Title: Uncharacterized protein LOC449555 (zgc:101858), Danio rerio [Q642M8]

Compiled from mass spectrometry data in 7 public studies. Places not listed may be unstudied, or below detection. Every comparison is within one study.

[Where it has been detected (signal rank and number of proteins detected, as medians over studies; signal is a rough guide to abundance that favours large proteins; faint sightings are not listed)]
* atrium: #1700 of 5300 (1 study)
* sperm: #1600 of 4700 (1 study)
* ventricle: #1800 of 5000 (1 study)
* larval trunk: #2600 of 5700 (1 study)
* larva: #2700 of 6000 (1 study)
* embryo: #3100 of 7700 (1 study)
* PAC2 cells: #3200 of 6400 (1 study)

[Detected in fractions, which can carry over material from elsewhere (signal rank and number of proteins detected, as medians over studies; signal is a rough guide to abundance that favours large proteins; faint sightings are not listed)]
* lens, cortex: #330 of 1600 (1 study)
* lens, nucleus: #320 of 1500 (1 study)